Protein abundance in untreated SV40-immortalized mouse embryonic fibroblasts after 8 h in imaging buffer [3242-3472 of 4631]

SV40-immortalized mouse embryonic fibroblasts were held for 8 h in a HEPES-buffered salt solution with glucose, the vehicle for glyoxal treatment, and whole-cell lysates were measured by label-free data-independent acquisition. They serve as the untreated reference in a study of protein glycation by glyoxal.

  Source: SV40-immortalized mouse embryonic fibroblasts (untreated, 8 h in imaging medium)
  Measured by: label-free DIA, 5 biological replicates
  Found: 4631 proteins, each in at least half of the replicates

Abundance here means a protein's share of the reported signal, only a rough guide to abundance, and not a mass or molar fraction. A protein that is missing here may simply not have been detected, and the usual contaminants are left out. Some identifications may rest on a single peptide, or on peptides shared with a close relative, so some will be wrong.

Rank	Symbol	Description	Amount (ppm)	Seen in
3242	Arhgap17	Rho GTPase-activating protein 17	8.9	5/5
3243	Pla2g15	Lysosomal phospholipase A and acyltransferase	8.8	5/5
3244	Cog4	Conserved oligomeric Golgi complex subunit 4	8.8	5/5
3245	Krtcap2	Dolichyl-diphosphooligosaccharide--protein glycosyltransferase subunit KCP2	8.8	5/5
3246	Wnk1	Serine/threonine-protein kinase WNK1	8.8	5/5
3247	Fads3	Fatty acid desaturase 3	8.8	5/5
3248	Clcc1	Chloride channel CLIC-like protein 1	8.8	5/5
3249	Trmt10a	tRNA methyltransferase 10 homolog A	8.8	5/5
3250	Mrrf	Ribosome-recycling factor, mitochondrial	8.8	5/5
3251	Ttk	Dual specificity protein kinase TTK	8.8	5/5
3252	Fkbp7	Peptidyl-prolyl cis-trans isomerase FKBP7	8.8	5/5
3253	Commd6	COMM domain-containing protein 6	8.7	5/5
3254	Tubal3	Tubulin alpha chain-like 3	8.7	5/5
3255	Sdhaf2	Succinate dehydrogenase assembly factor 2, mitochondrial	8.7	5/5
3256	Acp6	Lysophosphatidic acid phosphatase type 6	8.7	5/5
3257	Golph3	Golgi phosphoprotein 3	8.7	5/5
3258	Tox4	TOX high mobility group box family member 4	8.7	5/5
3259	Mars2	Methionine--tRNA ligase, mitochondrial	8.7	5/5
3260	Farp2	FERM, ARHGEF and pleckstrin domain-containing protein 2	8.7	5/5
3261	Kifbp	KIF-binding protein	8.7	5/5
3262	Pepd	Xaa-Pro dipeptidase	8.7	5/5
3263	Kyat3	Kynurenine--oxoglutarate transaminase 3	8.7	5/5
3264	Exosc1	Exosome complex component CSL4	8.6	5/5
3265	Pip4k2c	Phosphatidylinositol 5-phosphate 4-kinase type-2 gamma	8.6	5/5
3266	Dcaf8	DDB1- and CUL4-associated factor 8	8.6	5/5
3267	Pip5k1a	Phosphatidylinositol 4-phosphate 5-kinase type-1 alpha	8.6	5/5
3268	Sumf1	Formylglycine-generating enzyme	8.6	5/5
3269	Pon3	Serum paraoxonase/lactonase 3	8.6	5/5
3270	Pi4k2a	Phosphatidylinositol 4-kinase type 2-alpha	8.6	5/5
3271	Commd7	COMM domain-containing protein 7	8.6	5/5
3272	Glmp	Glycosylated lysosomal membrane protein	8.6	5/5
3273	Nelfa	Negative elongation factor A	8.6	5/5
3274	Med14	Mediator of RNA polymerase II transcription subunit 14	8.6	5/5
3275	Golga5	Golgin subfamily A member 5	8.6	5/5
3276	Pkp1	Plakophilin-1	8.6	5/5
3277	Ttc9c	Tetratricopeptide repeat protein 9C	8.6	5/5
3278	Ncbp3	Nuclear cap-binding protein subunit 3	8.6	5/5
3279	Tmem258	Dolichyl-diphosphooligosaccharide--protein glycosyltransferase subunit TMEM258	8.6	5/5
3280	Rbbp6	E3 ubiquitin-protein ligase RBBP6	8.5	5/5
3281	Rpp38	Ribonuclease P protein subunit p38	8.5	5/5
3282	Pom121	Nuclear envelope pore membrane protein POM 121	8.5	5/5
3283	Trmt61a	tRNA (adenine(58)-N(1))-methyltransferase catalytic subunit TRMT61A	8.5	5/5
3284	Lsm5	U6 snRNA-associated Sm-like protein LSm5	8.5	5/5
3285	Med1	Mediator of RNA polymerase II transcription subunit 1	8.5	5/5
3286	Qtrt2	Queuine tRNA-ribosyltransferase accessory subunit 2	8.5	5/5
3287	Uqcc1	Ubiquinol-cytochrome c reductase complex assembly factor 1	8.5	5/5
3288	Exosc5	Exosome complex component RRP46	8.5	5/5
3289	Gpkow	G-patch domain and KOW motifs-containing protein	8.5	5/5
3290	Hsd17b7	3-keto-steroid reductase/17-beta-hydroxysteroid dehydrogenase 7	8.5	5/5
3291	Ndufa11	NADH dehydrogenase [ubiquinone] 1 alpha subcomplex subunit 11	8.5	5/5
3292	Rabgef1	Rab5 GDP/GTP exchange factor	8.5	5/5
3293	Q6PIU9	Uncharacterized protein FLJ45252 homolog	8.5	5/5
3294	Rprd1a	Regulation of nuclear pre-mRNA domain-containing protein 1A	8.5	5/5
3295	Pxk	PX domain-containing protein kinase-like protein	8.4	5/5
3296	Chtf18	Chromosome transmission fidelity protein 18 homolog	8.4	5/5
3297	Arhgap10	Rho GTPase-activating protein 10	8.4	5/5
3298	Ankh	Mineralization regulator ANKH	8.4	5/5
3299	Eefsec	Selenocysteine-specific elongation factor	8.4	5/5
3300	Vrk2	Serine/threonine-protein kinase VRK2	8.4	5/5
3301	Mcub	Calcium uniporter regulatory subunit MCUb, mitochondrial	8.4	5/5
3302	Mrpl10	Large ribosomal subunit protein uL10m	8.4	5/5
3303	Ccdc51	Mitochondrial potassium channel	8.4	5/5
3304	Mrpl38	Large ribosomal subunit protein mL38	8.3	5/5
3305	Znf593	Zinc finger protein 593	8.3	5/5
3306	Cox6a1	Cytochrome c oxidase subunit 6A1, mitochondrial	8.3	5/5
3307	Dnajb12	DnaJ homolog subfamily B member 12	8.3	5/5
3308	Abt1	Activator of basal transcription 1	8.3	5/5
3309	Armc10	Armadillo repeat-containing protein 10	8.3	5/5
3310	Grcc10	Protein C10	8.3	5/5
3311	Mrpl43	Large ribosomal subunit protein mL43	8.3	5/5
3312	Unc45a	Protein unc-45 homolog A	8.2	5/5
3313	Smap2	Stromal membrane-associated protein 2	8.2	4/5
3314	Nrde2	Nuclear exosome regulator NRDE2	8.2	5/5
3315	Col5a1	Collagen alpha-1(V) chain	8.2	5/5
3316	Ccdc43	Coiled-coil domain-containing protein 43	8.2	5/5
3317	Trrap	Transformation/transcription domain-associated protein	8.2	5/5
3318	Thumpd3	tRNA (guanine(6)-N(2))-methyltransferase THUMP3	8.2	5/5
3319	Dhcr7	7-dehydrocholesterol reductase	8.2	5/5
3320	Ltv1	Protein LTV1 homolog	8.2	5/5
3321	Spats2	Spermatogenesis-associated serine-rich protein 2	8.2	5/5
3322	Mme	Neprilysin	8.2	5/5
3323	Rrp15	RRP15-like protein	8.2	5/5
3324	Pdgfra	Platelet-derived growth factor receptor alpha	8.2	5/5
3325	Gsk3a	Glycogen synthase kinase-3 alpha	8.2	5/5
3326	Nr3c1	Glucocorticoid receptor	8.1	5/5
3327	Alx4	Homeobox protein aristaless-like 4	8.1	5/5
3328	Tbce	Tubulin-specific chaperone E	8.1	5/5
3329	Plscr3	Phospholipid scramblase 3	8.1	5/5
3330	Slc7a6os	Probable RNA polymerase II nuclear localization protein SLC7A6OS	8.1	5/5
3331	Fstl1	Follistatin-related protein 1	8.1	5/5
3332	Nfyc	Nuclear transcription factor Y subunit gamma	8.1	5/5
3333	Mrpl20	Large ribosomal subunit protein bL20m	8.1	5/5
3334	Vps50	Syndetin	8.1	5/5
3335	Focad	Focadhesin	8	5/5
3336	Colec12	Collectin-12	8	5/5
3337	Chm	Rab proteins geranylgeranyltransferase component A 1	8	5/5
3338	Pelo	Protein pelota homolog	8	5/5
3339	Creb1	Cyclic AMP-responsive element-binding protein 1	8	5/5
3340	Exoc3	Exocyst complex component 3	8	5/5
3341	Trappc11	Trafficking protein particle complex subunit 11	8	5/5
3342	Bckdk	Branched-chain alpha-ketoacid dehydrogenase kinase	8	5/5
3343	Llph	Protein LLP homolog	7.9	5/5
3344	Ndel1	Nuclear distribution protein nudE-like 1	7.9	5/5
3345	Rsrc2	Arginine/serine-rich coiled-coil protein 2	7.9	5/5
3346	Llgl1	Lethal(2) giant larvae protein homolog 1	7.9	5/5
3347	Mcl1	Induced myeloid leukemia cell differentiation protein Mcl-1 homolog	7.9	5/5
3348	Rabggtb	Geranylgeranyl transferase type-2 subunit beta	7.9	5/5
3349	Cr1l	Complement component receptor 1-like protein	7.9	5/5
3350	Gins2	DNA replication complex GINS protein PSF2	7.9	5/5
3351	Sacs	Sacsin	7.9	5/5
3352	Q9D937	Uncharacterized protein C11orf98 homolog	7.9	5/5
3353	Plekho2	Pleckstrin homology domain-containing family O member 2	7.9	5/5
3354	Tex30	Testis-expressed protein 30	7.8	5/5
3355	Slc25a20	Mitochondrial carnitine/acylcarnitine carrier protein	7.8	5/5
3356	Pold2	DNA polymerase delta subunit 2	7.8	5/5
3357	Trio	Triple functional domain protein	7.8	5/5
3358	Pik3c3	Phosphatidylinositol 3-kinase catalytic subunit type 3	7.8	5/5
3359	Exoc2	Exocyst complex component 2	7.8	5/5
3360	Cd34	Hematopoietic progenitor cell antigen CD34	7.8	5/5
3361	Col4a2	Collagen alpha-2(IV) chain	7.8	5/5
3362	Iap	IgE-binding protein	7.8	5/5
3363	Mrpl52	Large ribosomal subunit protein mL52	7.8	5/5
3364	Ado	2-aminoethanethiol dioxygenase	7.7	5/5
3365	Mia2	Melanoma inhibitory activity protein 2	7.7	5/5
3366	Sbf1	Myotubularin-related protein 5	7.7	5/5
3367	Supt4h1a/Supt4h1b	Transcription elongation factor SPT4-A	7.7	5/5
3368	Haus1	HAUS augmin-like complex subunit 1	7.7	5/5
3369	Rap2b	Ras-related protein Rap-2b	7.7	5/5
3370	Itga6	Integrin alpha-6	7.7	5/5
3371	Uprt	Uracil phosphoribosyltransferase homolog	7.7	5/5
3372	Fdxr	NADPH:adrenodoxin oxidoreductase, mitochondrial	7.7	5/5
3373	Arl6	ADP-ribosylation factor-like protein 6	7.6	5/5
3374	Eno3	Beta-enolase	7.6	5/5
3375	Cc2d1a	Coiled-coil and C2 domain-containing protein 1A	7.6	5/5
3376	Ccna2	Cyclin-A2	7.6	5/5
3377	Ppox	Protoporphyrinogen oxidase	7.6	5/5
3378	Mrpl17	Large ribosomal subunit protein bL17m	7.6	5/5
3379	Ints14	Integrator complex subunit 14	7.6	5/5
3380	Nsd2	Histone-lysine N-methyltransferase NSD2	7.6	5/5
3381	Phf10	PHD finger protein 10	7.6	5/5
3382	Adissp	Adipose-secreted signaling protein	7.6	5/5
3383	Pip4k2b	Phosphatidylinositol 5-phosphate 4-kinase type-2 beta	7.6	5/5
3384	Mettl3	N(6)-adenosine-methyltransferase catalytic subunit METTL3	7.6	5/5
3385	Zc3h13	Zinc finger CCCH domain-containing protein 13	7.5	5/5
3386	Nrm	Nurim	7.5	5/5
3387	Cmss1	Protein CMSS1	7.5	5/5
3388	Rab11fip1	Rab11 family-interacting protein 1	7.5	5/5
3389	Snrnp27	U4/U6.U5 small nuclear ribonucleoprotein 27 kDa protein	7.5	5/5
3390	Gabarapl2	Gamma-aminobutyric acid receptor-associated protein-like 2	7.5	5/5
3391	Vti1b	Vesicle transport through interaction with t-SNAREs homolog 1B	7.5	5/5
3392	Mrfap1	MORF4 family-associated protein 1	7.5	5/5
3393	Znhit6	Box C/D snoRNA protein 1	7.4	5/5
3394	Jagn1	Protein jagunal homolog 1	7.4	5/5
3395	Heatr5b	HEAT repeat-containing protein 5B	7.4	5/5
3396	Rabep1	Rab GTPase-binding effector protein 1	7.4	5/5
3397	Med19	Mediator of RNA polymerase II transcription subunit 19	7.4	5/5
3398	Pacs1	Phosphofurin acidic cluster sorting protein 1	7.4	5/5
3399	Fsaf1	40S small subunit processome assembly factor 1	7.4	5/5
3400	Vps53	Vacuolar protein sorting-associated protein 53 homolog	7.4	5/5
3401	Tbcel	Tubulin-specific chaperone cofactor E-like protein	7.4	5/5
3402	Ddhd2	Triacylglycerol hydrolase DDHD2	7.3	5/5
3403	Coq9	Ubiquinone biosynthesis protein COQ9, mitochondrial	7.3	5/5
3404	Spc24	Kinetochore protein Spc24	7.3	5/5
3405	Exoc8	Exocyst complex component 8	7.3	5/5
3406	Ibtk	Inhibitor of Bruton tyrosine kinase	7.3	5/5
3407	Micu2	Calcium uptake protein 2, mitochondrial	7.3	5/5
3408	Nedd4l	E3 ubiquitin-protein ligase NEDD4-like	7.3	5/5
3409	Ythdc1	YTH domain-containing protein 1	7.3	5/5
3410	Ivd	Isovaleryl-CoA dehydrogenase, mitochondrial	7.2	5/5
3411	Gpt2	Alanine aminotransferase 2	7.2	5/5
3412	Ints5	Integrator complex subunit 5	7.2	5/5
3413	Mllt11	Protein AF1q	7.2	5/5
3414	Rab4b	Ras-related protein Rab-4B	7.2	5/5
3415	Cth	Cystathionine gamma-lyase	7.2	5/5
3416	Strip1	Striatin-interacting protein 1	7.2	5/5
3417	Ndufv3	NADH dehydrogenase [ubiquinone] flavoprotein 3, mitochondrial	7.2	5/5
3418	Trmt5	tRNA (guanine(37)-N(1))-methyltransferase	7.2	5/5
3419	Elovl5	Very long chain fatty acid elongase 5	7.2	5/5
3420	Mast4	Microtubule-associated serine/threonine-protein kinase 4	7.2	5/5
3421	Micall2	MICAL-like protein 2	7.2	5/5
3422	Polr2i	DNA-directed RNA polymerase II subunit RPB9	7.2	5/5
3423	Eipr1	EARP and GARP complex-interacting protein 1	7.2	5/5
3424	Col5a2	Collagen alpha-2(V) chain	7.1	5/5
3425	Acadsb	Short/branched chain specific acyl-CoA dehydrogenase, mitochondrial	7.1	5/5
3426	Strn4	Striatin-4	7.1	5/5
3427	Fam114a2	Protein FAM114A2	7.1	5/5
3428	Itsn1	Intersectin-1	7.1	5/5
3429	Polr1g	DNA-directed RNA polymerase I subunit RPA34	7.1	5/5
3430	Polr2d	DNA-directed RNA polymerase II subunit RPB4	7.1	5/5
3431	Mpc1	Mitochondrial pyruvate carrier 1	7.1	5/5
3432	Cwc25	Pre-mRNA-splicing factor CWC25 homolog	7.1	5/5
3433	Exoc6b	Exocyst complex component 6B	7.1	5/5
3434	Med4	Mediator of RNA polymerase II transcription subunit 4	7	5/5
3435	Cdc26	Anaphase-promoting complex subunit CDC26	7	5/5
3436	Ubxn6	UBX domain-containing protein 6	7	5/5
3437	Rufy1	RUN and FYVE domain-containing protein 1	7	5/5
3438	Marchf5	E3 ubiquitin-protein ligase MARCHF5	7	5/5
3439	Rnf126	E3 ubiquitin-protein ligase RNF126	7	5/5
3440	Irf2bpl	Probable E3 ubiquitin-protein ligase IRF2BPL	7	5/5
3441	Pum2	Pumilio homolog 2	7	5/5
3442	Stat1	Signal transducer and activator of transcription 1	7	5/5
3443	Haus8	HAUS augmin-like complex subunit 8	7	5/5
3444	Gosr1	Golgi SNAP receptor complex member 1	7	5/5
3445	Smc6	Structural maintenance of chromosomes protein 6	7	5/5
3446	Dpy19l1	Protein C-mannosyl-transferase DPY19L1	6.9	5/5
3447	Ric8a	Chaperone Ric-8A	6.9	5/5
3448	Ccdc102a	Coiled-coil domain-containing protein 102A	6.9	5/5
3449	Rab6b	Ras-related protein Rab-6B	6.9	5/5
3450	Znf280c	Zinc finger protein 280C	6.9	5/5
3451	Polb	DNA polymerase beta	6.9	5/5
3452	Cbr3	Carbonyl reductase [NADPH] 3	6.9	5/5
3453	Rbm38	RNA-binding protein 38	6.8	5/5
3454	Mapk9	Mitogen-activated protein kinase 9	6.8	5/5
3455	Cd99	CD99 antigen	6.8	5/5
3456	Gale	UDP-glucose 4-epimerase	6.8	5/5
3457	Cox17	Cytochrome c oxidase copper chaperone	6.8	5/5
3458	Fbxo30	F-box only protein 30	6.8	5/5
3459	Chchd4	Mitochondrial intermembrane space import and assembly protein 40	6.8	5/5
3460	Uck2	Uridine-cytidine kinase 2	6.8	5/5
3461	Yrdc	Threonylcarbamoyl-AMP synthase	6.8	5/5
3462	Emc10	ER membrane protein complex subunit 10	6.8	5/5
3463	Ndufaf1	Complex I intermediate-associated protein 30, mitochondrial	6.8	5/5
3464	Riox2	Ribosomal oxygenase 2	6.8	5/5
3465	Nubp1	Cytosolic Fe-S cluster assembly factor NUBP1	6.8	5/5
3466	Chchd6	MICOS complex subunit Mic25	6.8	5/5
3467	Bnip2	BCL2/adenovirus E1B 19 kDa protein-interacting protein 2	6.7	5/5
3468	Isy1	Pre-mRNA-splicing factor ISY1 homolog	6.7	5/5
3469	Acp2	Lysosomal acid phosphatase	6.7	5/5
3470	Rwdd4	RWD domain-containing protein 4	6.7	5/5
3471	Cebpb	CCAAT/enhancer-binding protein beta	6.7	5/5
3472	Snx18	Sorting nexin-18	6.7	5/5